**LOC100806498 (NAD-dependent epimerase/dehydratase domain-containing protein), Glycine max**

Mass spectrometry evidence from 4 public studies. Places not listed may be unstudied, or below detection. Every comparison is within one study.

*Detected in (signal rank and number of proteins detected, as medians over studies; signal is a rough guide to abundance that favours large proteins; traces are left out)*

leaf | #210 of 4500 (2 studies, 110 to 310)
alternative protein food | #770 of 4300 (1 study)

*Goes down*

Tetranychus urticae infestation (21 days) vs not infested [leaves of soybean plants (Glycine max)]: quantified only in control 21 days (n=3)